Vibrio campbellii BB120 secretome with and without the T3SS secretin VscC

Vibrio campbellii uses a type III secretion system (T3SS) to deliver effector proteins into host cells. VscC forms the outer-membrane secretin ring through which the T3SS needle is assembled and its substrates leave the cell, so strains lacking it should not secrete T3SS substrates. Culture supernatants were compared between a LuxR-background strain with VscC disrupted and the same background with VscC intact, both grown under calcium-depleted, T3SS-inducing conditions. LuxR is the quorum-sensing master regulator, which controls T3SS gene expression in this species.

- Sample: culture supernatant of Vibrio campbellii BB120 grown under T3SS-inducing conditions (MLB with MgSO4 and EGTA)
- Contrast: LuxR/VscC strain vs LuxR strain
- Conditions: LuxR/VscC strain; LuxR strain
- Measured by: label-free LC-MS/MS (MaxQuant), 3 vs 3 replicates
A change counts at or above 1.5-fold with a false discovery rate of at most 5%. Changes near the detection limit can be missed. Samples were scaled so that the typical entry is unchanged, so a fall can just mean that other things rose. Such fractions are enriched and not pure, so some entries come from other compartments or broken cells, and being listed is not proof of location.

Of 274 proteins tested, 1 was higher and 7 lower in “LuxR/VscC strain” than in “LuxR strain”.

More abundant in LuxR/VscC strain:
- hypothetical protein M892_13055 (gi|538265562) | 5-fold, 3/3 agree

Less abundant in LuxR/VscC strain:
- multidrug DMT transporter permease (gi|538265091) | 190-fold, 2/2 agree
- T3SS/putative translocator protein VopD1 (gi|538265066) | 16-fold, 3/3 agree

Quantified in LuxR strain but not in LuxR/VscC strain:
- hypothetical protein M892_23265 (gi|538267441) | 3/3 replicates
- hypothetical protein M892_04600 (gi|538265093) | 3/3 replicates
- hypothetical protein M892_04690 (gi|538265111) | 3/3 replicates
- T3SS/outer membrane regulator VopN1 (gi|538265077) | 3/3 replicates
- T3SS/apparatus needle protein VscF1 (gi|538265101) | 3/3 replicates

Without VscC, the supernatant lost T3SS substrates: the translocator VopD1 dropped sharply, while the needle protein VscF1 and the gatekeeper VopN1 were not detected. Several hypothetical proteins were also lost, which makes them candidate T3SS-secreted proteins. A protein annotated as a multidrug DMT transporter permease fell even more steeply.